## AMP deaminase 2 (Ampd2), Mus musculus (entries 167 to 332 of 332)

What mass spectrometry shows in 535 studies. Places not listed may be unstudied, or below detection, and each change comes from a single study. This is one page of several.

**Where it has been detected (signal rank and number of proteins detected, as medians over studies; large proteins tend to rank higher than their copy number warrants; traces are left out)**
• intestinal crypts [#2000 of 3800 (2 studies, 1800 to 2300)]
• cortical neurons [#2500 of 5500 (7 studies, 1400 to 3600)]
• heart [#2500 of 5500 (4 studies, 2200 to 3700)]
• small intestine [#2600 of 6000 (2 studies, 2400 to 2800)]
• round spermatids [#2800 of 7000 (1 study)]
• dentate gyrus granule cell layer [#2100 of 3700 (1 study)]
• testis [#3100 of 8400 (3 studies, 1800 to 3200)]
• kidney glomerulus [#3200 of 8800 (1 study)]
• peripheral nerve [#1900 of 2900 (1 study)]
• E0771 cells [#2700 of 6000 (1 study)]
• Pfa1 cells [#2200 of 4100 (1 study)]
• diaphragm [#2700 of 6100 (1 study)]
• cortical cultures [#2300 of 4200 (1 study)]
• calvarial osteoblasts [#2500 of 4800 (1 study)]
• brown adipose tissue [#2400 of 4700 (7 studies, 1600 to 4600)]
• jejunum [#3100 of 7600 (2 studies, 2800 to 3500)]
• cortical GFP-negative cells [#2400 of 4700 (1 study)]
• pericytes [#2500 of 5000 (1 study)]
• cortical cultures (Mus musculus with Human alphaherpesvirus 1) [#2300 of 4100 (1 study)]
• stomach [#3200 of 7700 (3 studies, 3100 to 3700)]
• colon epithelial cells [#2900 of 6200 (2 studies, 2500 to 3300)]
• alveolar macrophages [#2300 of 4000 (1 study)]
• hippocampal CA pyramidal cell layer [#2300 of 3800 (1 study)]
• naive CD8+ T cells [#2600 of 4700 (2 studies, 2300 to 2800)]
• microglia [#2900 of 6100 (6 studies, 1600 to 3300)]
• large intestine [#3200 of 7300 (1 study)]
• subcutaneous white adipose tissue [#2900 of 6100 (3 studies, 2900 to 3100)]
• B cells [#3100 of 6800 (2 studies, 2000 to 4200)]
• epididymal white adipose tissue [#3100 of 6700 (2 studies, 3000 to 3200)]
• cortical neurons (Mus musculus with West Nile virus) [#2700 of 4800 (1 study)]
• bone marrow monocytes [#2500 of 4100 (1 study)]
• gastruloids [#2700 of 5000 (1 study)]
• ileum [#3000 of 6100 (1 study)]
• natural killer cells [#2700 of 4600 (1 study)]
• lung [#3100 of 6300 (13 studies, middle half 3000 to 3600)]
• KPK cells [#2400 of 3700 (1 study)]
• Hepa 1-6 cells [#3100 of 6100 (2 studies, 2400 to 3800)]
• paw skin [#3400 of 6900 (2 studies, 3100 to 3600)]
• peritoneal mast cells [#2800 of 4700 (1 study)]
• spinal cord stem cell cultures [#2800 of 4900 (1 study)]
• circle of Willis [#2600 of 4000 (1 study)]
• spleen B cells [#3200 of 5900 (2 studies)]
• back skin [#2500 of 3600 (1 study)]
• kidney [#3200 of 5900 (12 studies, middle half 3000 to 3400)]
• bone marrow pro/pre-B cells [#2700 of 4200 (1 study)]
• GT1-7 cells [#2600 of 3700 (1 study)]
• gonadal adipose tissue [#3400 of 6400 (1 study)]
• primary hepatocytes [#3000 of 4900 (2 studies, 2900 to 3100)]
• retinal progenitor cells [#3000 of 4700 (1 study)]
• proximal colon [#3400 of 5900 (1 study)]
• skeletal muscle [#3900 of 7500 (2 studies, 3700 to 4100)]
• distal colon [#3500 of 6000 (1 study)]
• pluripotent stem cells [#3800 of 7000 (1 study)]
• colon (Mus musculus with Citrobacter rodentium) [#3200 of 4700 (1 study)]
• brain endothelial cells [#3900 of 7200 (1 study)]
• intestine [#4100 of 7800 (2 studies, 4000 to 4300)]
• heart left ventricle [#3500 of 5000 (1 study)]
• subcutaneous adipose tissue [#4700 of 8700 (1 study)]
• visceral adipose tissue [#4800 of 8700 (1 study)]
• hippocampal graft (Homo sapiens with Mus musculus) [#5300 of 7600 (1 study)]

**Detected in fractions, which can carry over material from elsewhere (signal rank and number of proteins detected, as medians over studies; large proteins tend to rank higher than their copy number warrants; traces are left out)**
• brain endothelial cells, extracellular vesicles [#270 of 4900 (1 study)]
• MIN6 cells, culture medium [#180 of 1100 (1 study)]
• SCLC cells, extracellular vesicles [#380 of 2300 (1 study)]
• Engelbreth-Holm-Swarm sarcoma, extracellular matrix [#390 of 1600 (1 study)]
• bone marrow neutrophils, neutrophil extracellular traps [#740 of 4600 (1 study)]
• cerebral cortex, synaptoneurosomes [#1000 of 8600 (1 study)]
• iKras PDAC cells, OOPS organic phase [#570 of 2600 (1 study)]
• bone marrow neutrophils, neutrophil extracellular traps (Mus musculus with SFTS virus) [#770 of 4200 (1 study)]
• bone marrow, cytoplasm [#1100 of 7300 (1 study)]
• C2C12 cells, cytoplasm [#1200 of 6900 (1 study)]
• striatum synaptosomes, synaptosomes [#720 of 2500 (1 study)]
• brain, membranes [#990 of 4300 (2 studies, 910 to 1100)]
• embryonic stem cells, chromatin [#1400 of 7900 (1 study)]
• mesothelial cells, cytosol [#1000 of 4200 (1 study)]
• retina, membranes [#1100 of 4200 (1 study)]
• small intestinal epithelial cells, cytosol [#1200 of 4900 (1 study)]
• hippocampus, cytosol [#1500 of 7800 (1 study)]
• bone marrow, membranes [#1700 of 8900 (1 study)]
• MH-S cells, extracellular vesicles [#1200 of 4300 (1 study)]
• hippocampus, synaptosomes [#1400 of 5000 (3 studies, 1200 to 1900)]
• cerebral cortex, cytosol [#1800 of 8200 (1 study)]
• gonadal white adipocytes, culture medium [#1800 of 6900 (1 study)]
• cerebral cortex, synaptosomes [#2100 of 8100 (1 study)]
• striatum, synaptosomes [#2100 of 7800 (1 study)]

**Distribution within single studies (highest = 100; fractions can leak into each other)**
• brain 100, liver 45, kidney 42
• BV-2 cells 100, cultured microglia 24, microglia 6
• brain 100, liver 55, kidney 40
• brain 100, bone marrow 67, spleen 42, small intestine 35, down to kidney 19
• dorsal spinal cord 100, dorsal root ganglion 46, sciatic nerve 43, paw skin 12
• fractions of neural stem cells: cytosol 100, whole 72, nucleus 33
• olfactory bulb 100, tectum 60, striatum 52, septum 49, down to frontal cortex 35
• fractions of 4T1 cells: large extracellular vesicles 100, 2800 g pellet 75, blebbisomes 72, small extracellular vesicles 41, down to motile vesicles 24

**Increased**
• LPS + IL-4 stimulation vs naive — primary B cells from mouse lymph nodes, activated in culture — 2.8× (n=3)
• activated vs naive — primary B cells from mouse lymph nodes — 3.9× (n=3)
• LPS and IL-4 (24 h) vs naive — CD19+ B cells sorted from lymph nodes of adult C57BL/6 mice — 2.7× (n=3)
• anti-CD40 (40 h) vs naive — B cells purified from lymph nodes of adult C57BL/6 mice — 2.3× (n=3)
• anti-CD40 + IL-4 (40 h) vs naive — B cells purified from lymph nodes of adult C57BL/6 mice — 5.3× (n=3)
• anti-IgM (40 h) vs naive — B cells purified from lymph nodes of adult C57BL/6 mice — 4× (n=3)
• anti-IgM + anti-CD40 (40 h) vs naive — B cells purified from lymph nodes of adult C57BL/6 mice — 4.4× (n=3); this study has 2 more such comparisons
• CD3/CD28 stimulation for 48 h vs not stimulated, Foxk1 knockout — CD8+ T cells from wild-type mice — 1.9× (n=4)
• 48 h of epiblast-like cell induction vs untreated — mouse embryonic stem cells (E14TG2a) differentiated towards epiblast-like cells — 2.3× (n=4)
• 72 h of epiblast-like cell induction vs untreated — mouse embryonic stem cells (E14TG2a) differentiated towards epiblast-like cells — 2× (n=4)
• 2iL to serum/LIF for 1 day vs 2iL — mouse E14Tg2a embryonic stem cells — 1.5× (n=3)
• 2iL to serum/LIF for 3 days vs 2iL — mouse E14Tg2a embryonic stem cells — 1.6× (n=3)
• 2iL to serum/LIF for 7 days vs 2iL — mouse E14Tg2a embryonic stem cells — 1.7× (n=3)
• day 4 neutrophils vs day 0 progenitors, control cells — neutrophils differentiated from mouse Hoxb8 cells for 4 days vs mouse Hoxb8 cell-derived progenitors, before differentiation — 1.9× (n=3)
• Ndufs4 knockout vs non-targeting control — allograft tumors of mouse melanoma cells grown in C57BL/6 mice — 2× (n=4)
• 24 h 2D culture of primary hepatocytes vs whole liver — primary hepatocytes isolated from liver of adult male C57BL/6NTac mice and 2D-cultured vs liver of adult male C57BL/6NTac mice — quantified only in Cultured 24 h (n=8)
• round spermatids vs late diplotene spermatocytes — sorted male germ cells from mouse testis — 1.5× (n=3)

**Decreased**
• Myc knockout vs control — splenic follicular B cells from mice, sorted and activated in culture with anti-IgM and IL-4 for 24 h — 1.9× (n=3)
• rapamycin vs no rapamycin, both with anti-IgM + anti-CD40 + IL-4 — primary B cells from mouse lymph nodes, activated in culture — 1.7× (n=3)
• high-fat diet vs normal chow diet — interscapular brown adipose tissue of mice — 1.4× (n=4)
• diet-induced obesity (high-fat diet) vs normal chow control — brown adipose tissue of adult male C57BL/6J mice — 1.5× (n=6)
• ZNG1 mutant vs wild type, both with Beng50 — cultured mouse cells with mutant ZNG1 vs cultured mouse cells with wild-type ZNG1 — 1.6× (n=4)
• CYLD-deficient vs wild-type, day 3 of reprogramming — mouse embryonic fibroblasts and early iPSC colonies during reprogramming with Yamanaka factors — 1.7× (n=3)
• CYLD-deficient vs wild-type, day 4 of reprogramming — mouse embryonic fibroblasts and early iPSC colonies during reprogramming with Yamanaka factors — 2× (n=3)
• 120 h vs 0 h — mouse embryonic stem cell-derived gastruloids — 1.6× (n=3)
• alectinib vs DMSO — mouse lung tumor-derived cells expressing Eml4-Alk variant 1 — 4.1× (n=4)
• valinomycin with oleic acid vs valinomycin alone — mouse NIH-3T3 fibroblasts — 28× (n=3)
• Mfn2 knockout vs control, at 8 weeks — YFP-high sorted Purkinje neurons of mice — 1.5× (n=3)

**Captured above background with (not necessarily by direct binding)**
• FLAG-C18ORF25 pull-down vs FLAG-GFP alone, basal state — anti-FLAG pull-downs from mouse C2C12 myotubes expressing FLAG-C18ORF25 vs anti-FLAG pull-downs from mouse C2C12 myotubes expressing FLAG-GFP — 2.5× (n=4)
• anti-GR pull-down vs IgG pull-down, in wild-type cells — anti-GR ChIP pull-downs from mouse embryonic fibroblasts — quantified only in wild-type GR (n=3)
• EED pull-down vs control IgG — co-immunoprecipitations from wild-type mouse embryonic stem cells — 4.3× (n=3)
• anti-α1 IP vs anti-Gria2/3 control IP — immunoprecipitates from mouse hippocampus extract — 2.1× (n=4)
• anti-α1 IP vs anti-Gria2/3 control IP — immunoprecipitates from mouse olfactory bulb extract — 2× (n=4)
• Advillin-Cre TurboID vs Cre-negative control, both given biotin water — streptavidin pull-downs from plantar paw skin of adult mice fed biotin water — quantified only in TurboID peripheral terminals (n=9)
• EED pull-down from wild-type vs Eed knockout cells — anti-EED pull-downs from mouse trophoblast stem cells — 2.1× (n=3)

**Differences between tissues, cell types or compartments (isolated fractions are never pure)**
• MoVes vs large EVs — extracellular vesicles from mouse 4T1 breast cancer cells — 4.4× lower (n=3)
• brain capillary fraction vs whole brain lysate — Mus musculus — 1.9× lower (n=4)
• isolated brain endothelial cells vs full brain tissue — Mus musculus — 5.8× lower (n=4)
• GFP-positive interneurons vs GFP-negative cells, both sham — Mus musculus — 2.8× higher (n=6)
• dorsal spinal cord vs dorsal root ganglia — Mus musculus — 2.2× higher (n=6)
• kidney vs brain — Mus musculus — 2.4× lower (n=2)
• kidney vs brain — Mus musculus — 2.5× lower (n=2)
• kidney vs liver, ZT4 — Mus musculus nuclear extract — 2.8× lower (n=3)
• kidney vs liver, ZT7 — Mus musculus nuclear extract — 2.7× lower (n=3)
• liver vs brain — Mus musculus — 2.2× lower (n=2)
• liver vs brain — Mus musculus — 1.8× lower (n=2)
• lung vs liver, ZT7 — Mus musculus nuclear extract — 2.1× lower (n=3)
• nucleus vs whole cell input — mouse neural stem cells — 2.2× lower (n=4)
• nucleus vs cytosol — mouse neural stem cells — 3.1× lower (n=4)
• exosomes vs parental cell lysate — Mus musculus T-cell blasts — 2.1× higher (n=3)

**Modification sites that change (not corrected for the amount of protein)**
• S113 phosphorylation (Q9DBT5): JAK2 V617F vs wild-type JAK2, both untreated — mouse Ba/F3 pro-B cells expressing JAK2 — 2.5× lower (n=4)
• S113 phosphorylation (Q9DBT5): EPO vs untreated, wild-type JAK2 — mouse Ba/F3 pro-B cells expressing JAK2 — 2× lower (n=4)
• S113 phosphorylation (Q9DBT5): ruxolitinib and EPO vs EPO alone, wild-type JAK2 — mouse Ba/F3 pro-B cells expressing JAK2 — 2.3× lower (n=4)
• S113 phosphorylation (Q9DBT5): MEK inhibitor vs DMSO — mouse Ba/F3 pro-B cells expressing JAK2 V617F — 2.7× lower (n=4)
• S113 phosphorylation (Q9DBT5): Ybx1 shRNA knockdown vs non-targeting shRNA — mouse Ba/F3 pro-B cells expressing JAK2 V617F — 1.6× lower (n=4)
• S113 phosphorylation (Q9DBT5): etoposide (0.5 µM, 4 h) vs untreated — mouse embryonic stem cells grown in SILAC medium — 1.6× higher (n=2)
• S113 phosphorylation (Q9DBT5): 4OHT induction of cRAF-ErT2 (2 h) vs non-induced, both with DMSO — Erk1-knockout, Erk2-null mouse embryonic stem cells expressing analogue-sensitive Erk2 Q103A and inducible cRAF-ErT2 — 1.7× higher (n=3)
• S113 phosphorylation (UID6220): 1 Gy X-rays vs unirradiated, 5 min after irradiation — mouse IB10 embryonic stem cells — 3.4× lower (n=6)
• S113 phosphorylation (UID6220): 0.1 Gy X-rays vs unirradiated, 24 h after irradiation — mouse IB10 embryonic stem cells — 1.6× lower (n=6)
• S113 phosphorylation (Q9DBT5): Fgfr2 lacking exon 18 overexpression vs GFP — mouse NMuMG mammary epithelial cells stably expressing the indicated construct — 2× higher (n=4)
• S135 phosphorylation (Q9DBT5): EPO vs untreated, wild-type JAK2 — mouse Ba/F3 pro-B cells expressing JAK2 — 1.9× higher (n=4)
• S137 phosphorylation (Q9DBT5): high KCl (56 mM, 5 min) vs low KCl (5.6 mM, 5 min) — cultured hippocampal neurons from mouse embryos (DIV21) — 1.8× higher (n=4)
• S45 phosphorylation (Q9DBT5): EPO vs untreated, wild-type JAK2 — mouse Ba/F3 pro-B cells expressing JAK2 — 2.1× higher (n=4)
• S45 phosphorylation (Q9DBT5): ruxolitinib and EPO vs EPO alone, wild-type JAK2 — mouse Ba/F3 pro-B cells expressing JAK2 — 5.2× lower (n=4)
• S45 phosphorylation (Q9DBT5): MEK inhibitor vs DMSO — mouse Ba/F3 pro-B cells expressing JAK2 V617F — 3.9× lower (n=4)
• S45 phosphorylation (Q9DBT5): Ybx1 shRNA knockdown vs non-targeting shRNA — mouse Ba/F3 pro-B cells expressing JAK2 V617F — 2.1× lower (n=4)
• S63 phosphorylation (Q9DBT5): 4OHT induction of cRAF-ErT2 (2 h) vs non-induced, both with DMSO — Erk1-knockout, Erk2-null mouse embryonic stem cells expressing analogue-sensitive Erk2 Q103A and inducible cRAF-ErT2 — 2.4× higher (n=3)
• S79 phosphorylation (Q9DBT5): P301S (PS19) tauopathy model vs wild type — brain (anterior left hemisphere) of mice — 2.2× higher (n=4)
• S79 phosphorylation (Q9DBT5): wild-type ULK1 vs kinase-dead ULK1 — mouse embryonic fibroblast lysate immobilized on beads, on-bead in vitro kinase assay — 5× higher (n=3)
• S821 phosphorylation (Q9DBT5): quizartinib (24 h) vs untreated — mouse Ba/F3 cells expressing FLT3-ITD with the insertion in the juxtamembrane domain — 3.2× lower (n=4)
• S87 phosphorylation (Q9DBT5): chronic insulin vs untreated, both insulin-stimulated — mouse 3T3-L1 adipocytes differentiated in culture — 1.6× lower (n=4)
• S87 phosphorylation (Q9DBT5): dexamethasone vs untreated, both insulin-stimulated — mouse 3T3-L1 adipocytes differentiated in culture — 1.8× lower (n=4)
• S87 phosphorylation (Q9DBT5): dexamethasone vs untreated, both unstimulated — mouse 3T3-L1 adipocytes differentiated in culture — 1.6× lower (n=4)
• S96 phosphorylation (Q9DBT5): pilocarpine-induced status epilepticus vs mock treatment, both 4 h after, diazepam given to both — hippocampus of adult male C57BL/6N mice — 1.4× higher (n=4)